# Arabidopsis thaliana TIP2-1 (Aquaporin TIP2-1)

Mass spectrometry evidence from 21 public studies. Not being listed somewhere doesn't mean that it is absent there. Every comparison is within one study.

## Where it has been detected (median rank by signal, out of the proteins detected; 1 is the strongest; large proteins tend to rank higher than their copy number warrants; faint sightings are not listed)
- rosette — rank 120 of 4600 (2 studies)
- root — rank 320 of 7100 (4 studies, 87 to 530)
- shoot — rank 300 of 5200 (4 studies, 66 to 1900)
- seedling — rank 760 of 4100 (6 studies, 87 to 1400)
- seedling (Arabidopsis thaliana with Actinacidiphila cocklensis) — rank 950 of 2400 (1 study)
- seedling (Arabidopsis thaliana with Actinacidiphila bryophytorum) — rank 1000 of 2400 (1 study)
- whole plant — rank 2100 of 7700 (2 studies, 2000 to 2300)
- leaf epidermis (Arabidopsis thaliana with Fusarium graminearum) — rank 2200 of 3600 (1 study)
- leaf epidermis — rank 2500 of 3700 (1 study)

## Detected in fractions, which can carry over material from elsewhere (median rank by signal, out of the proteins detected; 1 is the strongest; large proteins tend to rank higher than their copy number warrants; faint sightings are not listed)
- leaf, Golgi apparatus — rank 170 of 730 (1 study)
- shoot, thylakoids — rank 370 of 2600 (1 study)
- leaf, membranes — rank 390 of 1500 (1 study)

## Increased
- roots of 11-day-old Arabidopsis thaliana seedlings; 10 mM KNO3 vs 1 mM KNO3, in Col-0 wild type: 1.6x (n=4)
- roots of 11-day-old Arabidopsis thaliana seedlings; 10 mM KNO3 vs 1 mM KNO3, in anac mutant: 1.7x (n=3)
- 3-day-old Arabidopsis thaliana seedlings; heterozygous uS10c deletion vs wild type: 1.7x (n=3)
- Arabidopsis thaliana cell suspension cultures; light-grown vs dark-grown: quantified only in light (n=4)
- Arabidopsis thaliana Col-0 plants; carbon starvation vs control with carbon: 1.6x (n=4)

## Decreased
- leaves of 5-week-old Arabidopsis thaliana Col-0 plants; 8 h high light vs normal light: 2.9x (n=4)
- 12-day-old Arabidopsis thaliana seedlings; snap33-1 mutant vs wild type: 1.9x (n=3)
- Arabidopsis thaliana Col-0 plants; nitrogen starvation vs control with nitrogen: 2.5x (n=4)
- Arabidopsis thaliana plants; nitrogen starvation vs control with nitrogen, in atg5 knockout: 3.8x (n=4)
- Arabidopsis thaliana plants; nitrogen starvation vs control with nitrogen, in atg7 knockout: 5.3x (n=4)
- Arabidopsis thaliana plants; carbon starvation vs control with carbon, in atg8 nine-gene mutant: 1.7x (n=4)
- Arabidopsis thaliana plants; nitrogen starvation vs control with nitrogen, in atg8 nine-gene mutant: 3.3x (n=4)

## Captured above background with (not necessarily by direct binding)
- anti-GFP pull-downs from three-week-old Arabidopsis thaliana plants; SWP73B-YFP pull-down vs YFP-only control: 4.5x (n=6)